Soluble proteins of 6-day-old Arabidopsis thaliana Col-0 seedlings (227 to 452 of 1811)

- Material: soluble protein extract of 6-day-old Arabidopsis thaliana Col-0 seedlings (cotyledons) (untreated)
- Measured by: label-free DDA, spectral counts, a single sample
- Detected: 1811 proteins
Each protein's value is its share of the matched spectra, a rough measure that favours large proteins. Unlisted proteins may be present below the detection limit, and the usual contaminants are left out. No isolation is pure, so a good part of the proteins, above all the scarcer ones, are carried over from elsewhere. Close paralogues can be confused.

| Symbol | Name | Abundance (%) | Annotated in |
| --- | --- | --- | --- |
| PGD2 | 6-phosphogluconate dehydrogenase, decarboxylating 2 | 0.099 | cytoplasm and cytosol |
| MOD1 | Enoyl-[acyl-carrier-protein] reductase [NADH], chloroplastic | 0.099 | plastid and chloroplast |
| RPN2A | 26S proteasome non-ATPase regulatory subunit 1 homolog A | 0.099 |  |
| EBP1 | ERBB-3 BINDING PROTEIN 1 | 0.099 | nucleus |
| PSAT1 | Phosphoserine aminotransferase 1, chloroplastic | 0.099 | plastid and chloroplast |
| JAL11 | Jacalin-related lectin 11 | 0.099 |  |
| CYP18-3 | Peptidyl-prolyl cis-trans isomerase CYP18-3 | 0.099 | cytoplasm |
| RPL3A | Large ribosomal subunit protein uL3c | 0.099 | plastid and chloroplast |
| DAP | LL-diaminopimelate aminotransferase, chloroplastic | 0.099 | plastid and chloroplast |
| FBA1 | Fructose-bisphosphate aldolase 1, chloroplastic | 0.099 | plastid and chloroplast |
| BAS1 | 2-Cys peroxiredoxin BAS1, chloroplastic | 0.095 | plastid and chloroplast |
| WIN1 | Acetylornithine aminotransferase, chloroplastic/mitochondrial | 0.095 | plastid and chloroplast |
| CLPB3 | Chaperone protein ClpB3, chloroplastic | 0.095 | plastid and chloroplast |
| HSP70-3 | Heat shock 70 kDa protein 3 | 0.095 | cytoplasm and nucleus |
| MLP34 | MLP-like protein 34 | 0.095 |  |
| CFBP1 | Fructose-1,6-bisphosphatase 1, chloroplastic | 0.095 | plastid and chloroplast |
| RPS2C | Small ribosomal subunit protein uS5x | 0.095 |  |
| DJ1A | Protein DJ-1 homolog A | 0.095 | cytoplasm and cytosol |
| LYSA2 | Diaminopimelate decarboxylase 2, chloroplastic | 0.095 | plastid and chloroplast |
| PPDK | Pyruvate, phosphate dikinase 1, chloroplastic | 0.095 | plastid and chloroplast |
| CAD4 | Cinnamyl alcohol dehydrogenase 4 | 0.095 |  |
| AN1_LOCUS1942 | Eukaryotic peptide chain release factor GTP-binding subunit | 0.095 |  |
| POP2 | Gamma-aminobutyrate transaminase POP2, mitochondrial | 0.095 | mitochondrion |
| At5g27470 | Serine--tRNA ligase, cytoplasmic | 0.095 | cytoplasm and cytosol |
| AIP1-2 | Actin-interacting protein 1-2 | 0.095 |  |
| GSTF2 | Glutathione S-transferase F2 | 0.095 | cytoplasm and cytosol |
| ALDH2C4 | Aldehyde dehydrogenase family 2 member C4 | 0.095 | cytoplasm and cytosol |
| UBP12 | Ubiquitin C-terminal hydrolase 12 | 0.095 |  |
| rps3 | Small ribosomal subunit protein uS3c | 0.095 | plastid and chloroplast |
| RPT2B | 26S proteasome regulatory subunit 4 homolog B | 0.095 | cytoplasm and nucleus |
| SPDSYN1 | Spermidine synthase 1 | 0.095 |  |
| CPX1 | Coproporphyrinogen-III oxidase 1, chloroplastic | 0.095 | plastid and chloroplast |
| DOX1 | Alpha-dioxygenase 1 | 0.095 | lipid droplet |
| RPL5B | Large ribosomal subunit protein uL18y | 0.095 | cytoplasm and nucleus |
| ACC1 | Acetyl-CoA carboxylase 1 | 0.095 | cytoplasm and cytosol |
| AXX17_At5g38180 | Uncharacterized protein | 0.095 |  |
| PMDH2 | Malate dehydrogenase 2, peroxisomal | 0.095 | peroxisome |
| DPE2 | 4-alpha-glucanotransferase DPE2 | 0.091 | cytoplasm and cytosol |
| GSH1 | Glutamate--cysteine ligase, chloroplastic | 0.091 | plastid and chloroplast |
| DHAR1 | Glutathione S-transferase DHAR1, mitochondrial | 0.091 | mitochondrion and cytoplasm |
| IGMT5 | Indole glucosinolate O-methyltransferase 5 | 0.091 |  |
| At4g10320 | Isoleucine--tRNA ligase, cytoplasmic | 0.091 | cytoplasm and cytosol |
| RPT5A | 26S proteasome regulatory subunit 6A homolog A | 0.091 | cytoplasm and nucleus |
| THRRS | Threonine--tRNA ligase, mitochondrial 1 | 0.091 | mitochondrion and cytoplasm |
| RPL10A | Large ribosomal subunit protein uL16z | 0.091 | cytoplasm and nucleus |
| FDH1 | Formate dehydrogenase, chloroplastic/mitochondrial | 0.091 | mitochondrion and plastid |
| KPNB1 | Importin subunit beta-1 | 0.091 | cytoplasm and nucleus |
| MMT1 | Methionine S-methyltransferase | 0.091 | cytoplasm |
| rps5 | Small ribosomal subunit protein uS5c | 0.091 | plastid and chloroplast |
| GSTU19 | Glutathione S-transferase U19 | 0.091 | cytoplasm and cytosol |
| At3g47520 | Malate dehydrogenase, chloroplastic | 0.091 | plastid and chloroplast |
| GSTF6 | Glutathione S-transferase F6 | 0.091 | cytoplasm and cytosol |
| PDX11 | Pyridoxal 5'-phosphate synthase subunit PDX1.1 | 0.091 | cytoplasm |
| PCAP1 | Plasma membrane-associated cation-binding protein 1 | 0.091 | cell membrane and cytoplasm |
| GLYR1 | Glyoxylate/succinic semialdehyde reductase 1 | 0.091 | cytoplasm and cytosol |
| OVA6 | Proline--tRNA ligase, chloroplastic/mitochondrial | 0.091 | plastid and chloroplast |
| ACX3 | Acyl-coenzyme A oxidase 3, peroxisomal | 0.091 | peroxisome |
| SIR | Assimilatory sulfite reductase (ferredoxin), chloroplastic | 0.091 | plastid and chloroplast |
| HISN4 | Imidazole glycerol phosphate synthase hisHF, chloroplastic | 0.091 | plastid and chloroplast |
| AN1_LOCUS12188 | Importin N-terminal domain-containing protein | 0.091 |  |
| PURA | Adenylosuccinate synthetase, chloroplastic | 0.091 | plastid and chloroplast |
| AXX17_At2g31620 | MGS-like domain-containing protein | 0.091 |  |
| CCT5 | T-complex protein 1 subunit epsilon | 0.091 | cytoplasm |
| RPSaA | Small ribosomal subunit protein uS2z | 0.086 | cytoplasm |
| SBT1.4 | Subtilisin-like protease SBT1.4 | 0.086 | secreted |
| RD21A | Cysteine proteinase RD21A | 0.086 | vacuole and Golgi |
| EMB86 | Alanine--tRNA ligase, chloroplastic/mitochondrial | 0.086 | plastid and chloroplast |
| GRF8 | 14-3-3-like protein G-BOX factor 14 kappa | 0.086 | nucleus and cytoplasm |
| GLPK | Glycerol kinase | 0.086 | cytoplasm and cytosol |
| At2g31390 | Probable fructokinase-1 | 0.086 |  |
| NMT2 | Phosphoethanolamine N-methyltransferase 2 | 0.086 | cytoplasm |
| CCT6A | T-complex protein 1 subunit zeta 1 | 0.086 | cytoplasm |
| AT9943_LOCUS1748 | (thale cress) hypothetical protein | 0.086 |  |
| At4g31490 | Coatomer subunit beta-2 | 0.086 | cytoplasm and Golgi |
| At3g24170 | Glutathione reductase, cytosolic | 0.086 | cytoplasm |
| At4g24830 | Argininosuccinate synthase, chloroplastic | 0.086 | plastid and chloroplast |
| At3g13930 | Dihydrolipoyllysine-residue acetyltransferase component 2 of pyruvate dehydrogenase complex, mitochondrial | 0.086 | mitochondrion |
| LPD1 | Dihydrolipoyl dehydrogenase 1, mitochondrial | 0.086 | mitochondrion |
| AOR | NADPH-dependent alkenal/one oxidoreductase, chloroplastic | 0.086 | plastid and chloroplast |
| At5g58330 | Malate dehydrogenase [NADP], chloroplastic | 0.086 | plastid and chloroplast |
| BFRUCT3 | Acid beta-fructofuranosidase 3, vacuolar | 0.086 | membrane and vacuole |
| RPL7C | Large ribosomal subunit protein uL30x | 0.086 |  |
| HCF136 | Photosystem II stability/assembly factor HCF136, chloroplastic | 0.086 | plastid and chloroplast |
| rpl2-A | Large ribosomal subunit protein uL2cz/uL2cy | 0.086 | plastid and chloroplast |
| RPL5 | Large ribosomal subunit protein uL5c | 0.086 | plastid and chloroplast |
| ALAAT1 | Alanine aminotransferase 1, mitochondrial | 0.086 | mitochondrion |
| PSBP1 | Oxygen-evolving enhancer protein 2-1, chloroplastic | 0.082 | plastid and chloroplast |
| GRF3 | 14-3-3-like protein GF14 psi | 0.082 | cytoplasm and nucleus |
| BCA1 | Beta carbonic anhydrase 1, chloroplastic | 0.082 | plastid and chloroplast |
| RPN6 | 26S proteasome non-ATPase regulatory subunit 11 homolog | 0.082 |  |
| TUBA5 | Tubulin alpha-5 chain | 0.082 | cytoplasm and cytoskeleton |
| RPS15A | Small ribosomal subunit protein uS19u | 0.082 | cytoplasm |
| NUDT3 | Nudix hydrolase 3 | 0.082 |  |
| At3g55410 | 2-oxoglutarate dehydrogenase, mitochondrial | 0.082 |  |
| RPS27AB | Ubiquitin-ribosomal protein eS31y fusion protein | 0.082 | cytoplasm and nucleus |
| NIA2 | Nitrate reductase [NADH] 2 | 0.082 |  |
| FBA6 | Fructose-bisphosphate aldolase 6, cytosolic | 0.082 | cytoplasm and cytosol |
| GAD1 | Glutamate decarboxylase 1 | 0.082 |  |
| TIF3E1 | Eukaryotic translation initiation factor 3 subunit E | 0.082 | cytoplasm and nucleus |
| ALDH7B4 | Aldehyde dehydrogenase family 7 member B4 | 0.082 |  |
| VLN3 | Villin-3 | 0.082 | cytoplasm and cytoskeleton |
| PICC | Early endosome antigen | 0.082 |  |
| AN1_LOCUS22108 | Transaldolase | 0.082 |  |
| PMDH1 | Malate dehydrogenase 1, peroxisomal | 0.082 | peroxisome |
| CAC3 | Acetyl-coenzyme A carboxylase carboxyl transferase subunit alpha, chloroplastic | 0.082 | plastid and chloroplast |
| At1g63660 | GMP synthase [glutamine-hydrolyzing] | 0.082 |  |
| At1g16350 | Inosine-5'-monophosphate dehydrogenase 2 | 0.082 | cytoplasm |
| HSP70-9 | Heat shock 70 kDa protein 9, mitochondrial | 0.082 | mitochondrion and cytoplasm |
| FKBP62 | Peptidyl-prolyl cis-trans isomerase FKBP62 | 0.082 | cytoplasm and nucleus |
| PDIL1-4 | Protein disulfide isomerase-like 1-4 | 0.082 | endoplasmic reticulum and Golgi |
| ASP3 | Aspartate aminotransferase 3, chloroplastic | 0.082 | plastid and chloroplast |
| PYRE-F | Uridine 5'-monophosphate synthase | 0.082 |  |
| EMB1027 | Arginine--tRNA ligase, chloroplastic/mitochondrial | 0.082 | plastid and chloroplast |
| At5g08300 | Succinate--CoA ligase [ADP-forming] subunit alpha-1, mitochondrial | 0.078 | mitochondrion |
| SHM3 | Serine hydroxymethyltransferase 3, chloroplastic | 0.078 | plastid and chloroplast |
| GAD2 | Glutamate decarboxylase 2 | 0.078 |  |
| PER32 | Peroxidase 32 | 0.078 | secreted and vacuole |
| IMDH3 | 3-isopropylmalate dehydrogenase 3, chloroplastic | 0.078 | plastid and chloroplast |
| OXP1 | 5-oxoprolinase 1 | 0.078 | cytoplasm |
| PYD1 | Dihydropyrimidine dehydrogenase (NADP(+)), chloroplastic | 0.078 | plastid and chloroplast |
| PKP1 | Plastidial pyruvate kinase 1, chloroplastic | 0.078 | plastid and chloroplast |
| CYSC1 | Bifunctional L-3-cyanoalanine synthase/cysteine synthase C1, mitochondrial | 0.078 | mitochondrion |
| APXS | L-ascorbate peroxidase S, chloroplastic/mitochondrial | 0.078 | mitochondrion and plastid |
| PFP-BETA1 | Pyrophosphate--fructose 6-phosphate 1-phosphotransferase subunit beta 1 | 0.078 | cytoplasm |
| RPT3 | 26S proteasome regulatory subunit 6B homolog | 0.078 | cytoplasm and nucleus |
| FBA2 | Fructose-bisphosphate aldolase 2, chloroplastic | 0.078 | plastid and chloroplast |
| EMB2360 | Glutathione reductase, chloroplastic | 0.078 | plastid and chloroplast |
| RPS3AA | Small ribosomal subunit protein eS1z | 0.078 | cytoplasm |
| CYP20-3 | Peptidyl-prolyl cis-trans isomerase CYP20-3, chloroplastic | 0.078 | plastid and chloroplast |
| RPL15 | Large ribosomal subunit protein uL15c | 0.078 | plastid and chloroplast |
| RPP0B | Large ribosomal subunit protein uL10y | 0.078 |  |
| PPA6 | Soluble inorganic pyrophosphatase 6, chloroplastic | 0.078 | plastid and chloroplast |
| PRXIIE | Peroxiredoxin-2E, chloroplastic | 0.078 | plastid and chloroplast |
| RPS11A | Small ribosomal subunit protein uS17z | 0.078 | cytoplasm |
| RPS1 | Small ribosomal subunit protein bS1c | 0.078 | plastid and chloroplast |
| CER2 | Protein ECERIFERUM 2 | 0.078 | endoplasmic reticulum and nucleus |
| AT9943_LOCUS1275 | aspartate-semialdehyde dehydrogenase | 0.078 |  |
| rps4 | Small ribosomal subunit protein uS4c | 0.078 | plastid and chloroplast |
| At3g02760 | Histidine--tRNA ligase, cytoplasmic | 0.078 | cytoplasm and cytosol |
| EMB3004 | Bifunctional 3-dehydroquinate dehydratase/shikimate dehydrogenase, chloroplastic | 0.078 | plastid and chloroplast |
| RPL10 | Large ribosomal subunit protein uL10c | 0.078 | plastid and chloroplast |
| CYP19-1 | Peptidyl-prolyl cis-trans isomerase CYP19-1 | 0.078 | cytoplasm |
| RPS9B | Small ribosomal subunit protein uS4z | 0.078 |  |
| RPL7AA | Large ribosomal subunit protein eL8z | 0.078 |  |
| ASN2 | Asparagine synthetase [glutamine-hydrolyzing] 2 | 0.078 |  |
| ELF5A-2 | Eukaryotic translation initiation factor 5A-2 | 0.074 | cytoplasm and nucleus |
| CDSP32 | Thioredoxin-like protein CDSP32, chloroplastic | 0.074 | plastid and chloroplast |
| At3g18860 | AT3g18860/MCB22_3 | 0.074 |  |
| PGIC | Glucose-6-phosphate isomerase, cytosolic | 0.074 | cytoplasm |
| RPI3 | Probable ribose-5-phosphate isomerase 3, chloroplastic | 0.074 | plastid and chloroplast |
| PGLP1B | Phosphoglycolate phosphatase 1B, chloroplastic | 0.074 | plastid and chloroplast |
| HOL1 | Thiocyanate methyltransferase 1 | 0.074 |  |
| ATHA2-1 | F17A17.37 protein | 0.074 |  |
| GWD3 | Phosphoglucan, water dikinase, chloroplastic | 0.074 | plastid and chloroplast |
| HEME1 | Uroporphyrinogen decarboxylase 1, chloroplastic | 0.074 | plastid and chloroplast |
| GLN1-2 | Glutamine synthetase cytosolic isozyme 1-2 | 0.074 | cytoplasm |
| RPL13B | Large ribosomal subunit protein eL13z | 0.074 | cytoplasm |
| MUR1 | GDP-mannose 4,6 dehydratase 2 | 0.074 |  |
| RPL6 | Large ribosomal subunit protein uL6c | 0.074 | plastid and chloroplast |
| SBE2.2 | 1,4-alpha-glucan-branching enzyme 2-2, chloroplastic/amyloplastic | 0.074 | plastid and chloroplast |
| RPS7C | Small ribosomal subunit protein eS7x | 0.074 |  |
| RPL9B | Large ribosomal subunit protein uL6z/uL6y | 0.074 |  |
| UGE1 | Bifunctional UDP-glucose 4-epimerase and UDP-xylose 4-epimerase 1 | 0.074 | cytoplasm |
| ANN1 | Annexin D1 | 0.074 | cytoplasm and cytosol |
| SAL1 | 3'(2'),5'-bisphosphate nucleotidase 1 | 0.074 |  |
| RPT6A | 26S proteasome regulatory subunit 8 homolog A | 0.074 | cytoplasm and nucleus |
| PAD1 | Proteasome subunit alpha type-7-A | 0.074 | cytoplasm and nucleus |
| SPS1 | Sucrose-phosphate synthase 1 | 0.074 |  |
| CBSX3 | CBS domain-containing protein CBSX3, mitochondrial | 0.074 | mitochondrion |
| SDH | Sorbitol dehydrogenase | 0.074 | mitochondrion and cell membrane |
| At2g19940 | Probable N-acetyl-gamma-glutamyl-phosphate reductase, chloroplastic | 0.074 | plastid and chloroplast |
| GSTF9 | Glutathione S-transferase F9 | 0.074 | cytoplasm and cytosol |
| RH38 | DEAD-box ATP-dependent RNA helicase 38 | 0.074 | cytoplasm and nucleus |
| ACS | Acetyl-coenzyme A synthetase, chloroplastic/glyoxysomal | 0.074 | plastid and chloroplast |
| GLN1-3 | Glutamine synthetase cytosolic isozyme 1-3 | 0.074 | cytoplasm |
| CYP18-4 | Peptidyl-prolyl cis-trans isomerase CYP18-4 | 0.074 | cytoplasm |
| RPL9 | Large ribosomal subunit protein bL9c | 0.074 | plastid and chloroplast |
| FFC | Signal recognition particle subunit SRP54, chloroplastic | 0.07 | plastid and chloroplast |
| GATB | Glutamyl-tRNA(Gln) amidotransferase subunit B, chloroplastic/mitochondrial | 0.07 | mitochondrion and plastid |
| PAB8 | Polyadenylate-binding protein 8 | 0.07 | cytoplasm and nucleus |
| AT9943_LOCUS1391 | (thale cress) hypothetical protein | 0.07 |  |
| GSTF10 | Glutathione S-transferase F10 | 0.07 | cytoplasm and cytosol |
| RPT4B | 26S proteasome regulatory subunit S10B homolog B | 0.07 | cytoplasm and nucleus |
| CINV1 | Alkaline/neutral invertase CINV1 | 0.07 | cytoplasm and cytosol |
| EMB3147 | EMBRYO DEFECTIVE 3147 | 0.07 |  |
| CAND1 | Cullin-associated NEDD8-dissociated protein 1 | 0.07 |  |
| IPMS1 | 2-isopropylmalate synthase 1, chloroplastic | 0.07 | plastid and chloroplast |
| At4g13780 | Methionine--tRNA ligase, cytoplasmic | 0.07 | cytoplasm and cytosol |
| At1g66430 | Probable fructokinase-6, chloroplastic | 0.07 | plastid and chloroplast |
| GAPCP1 | Glyceraldehyde-3-phosphate dehydrogenase GAPCP1, chloroplastic | 0.07 | plastid and chloroplast |
| VEP1 | 3-oxo-Delta(4,5)-steroid 5-beta-reductase | 0.07 |  |
| EMB1144 | Chorismate synthase, chloroplastic | 0.07 | plastid and chloroplast |
| TRX3 | Thioredoxin H3 | 0.07 | cytoplasm |
| ALDH2B4 | Aldehyde dehydrogenase family 2 member B4, mitochondrial | 0.07 | mitochondrion |
| EDD1 | Glycine--tRNA ligase, chloroplastic/mitochondrial 2 | 0.07 | plastid and chloroplast |
| AT9943_LOCUS15448 | (thale cress) hypothetical protein | 0.07 |  |
| At1g18270 | Ketose-bisphosphate aldolase class-II family protein | 0.07 |  |
| At5g14590 | Isocitrate dehydrogenase [NADP], chloroplastic/mitochondrial | 0.07 | plastid and chloroplast |
| FUM1 | Fumarate hydratase 1, mitochondrial | 0.07 | mitochondrion |
| NDK1 | Nucleoside diphosphate kinase 1 | 0.07 | peroxisome and nucleus |
| CYP38 | Peptidyl-prolyl cis-trans isomerase CYP38, chloroplastic | 0.07 | plastid and chloroplast |
| SEC31B | Protein transport protein SEC31 homolog B | 0.07 | Golgi and endoplasmic reticulum |
| CP29A | 29 kDa ribonucleoprotein, chloroplastic | 0.07 | plastid and chloroplast |
| SYNC1 | Asparagine--tRNA ligase, cytoplasmic 1 | 0.07 | cytoplasm and cytosol |
| RGP1 | UDP-arabinopyranose mutase 1 | 0.07 | cytoplasm and cytosol |
| IBI1 | Aspartate--tRNA ligase 2, cytoplasmic | 0.066 | cytoplasm and cytosol |
| PP2AA2 | Serine/threonine-protein phosphatase 2A 65 kDa regulatory subunit A beta isoform | 0.066 | cytoplasm and cytosol |
| TUBB4 | Tubulin beta-4 chain | 0.066 | cytoplasm and cytoskeleton |
| SECA1 | Protein translocase subunit SECA1, chloroplastic | 0.066 | plastid and chloroplast |
| HSP70-4 | Heat shock 70 kDa protein 4 | 0.066 | cytoplasm and cytosol |
| PATL4 | Patellin-4 | 0.066 | membrane and cytoplasm |
| RPS6B | Small ribosomal subunit protein eS6y | 0.066 |  |
| F19P19.12 | F19P19.12 protein | 0.066 |  |
| BTR1 | Protein BTR1 | 0.066 | cytoplasm |
| RPL18C | Large ribosomal subunit protein eL18x | 0.066 |  |
| At5g26710 | Glutamate--tRNA ligase, cytoplasmic | 0.066 | cytoplasm and cytosol |
| CLPR2 | ATP-dependent Clp protease proteolytic subunit-related protein 2, chloroplastic | 0.066 | plastid and chloroplast |
| MSD1 | Superoxide dismutase [Mn] 1, mitochondrial | 0.066 | mitochondrion |
| GRF9 | 14-3-3-like protein GF14 mu | 0.066 | nucleus and cytoplasm |
| MTHFR2 | Methylenetetrahydrofolate reductase (NADH) 2 | 0.066 |  |
| RPS8A | Small ribosomal subunit protein eS8z | 0.066 |  |
| HSP70-7 | Heat shock 70 kDa protein 7, chloroplastic | 0.066 | plastid and chloroplast |
| RPL26A | Large ribosomal subunit protein uL24z | 0.066 |  |
| At3g58140 | Phenylalanine--tRNA ligase, chloroplastic/mitochondrial | 0.066 | plastid and chloroplast |
| SBP1 | Selenium-binding protein 1 | 0.066 |  |
| FOLD2 | Bifunctional protein FolD 2 | 0.066 |  |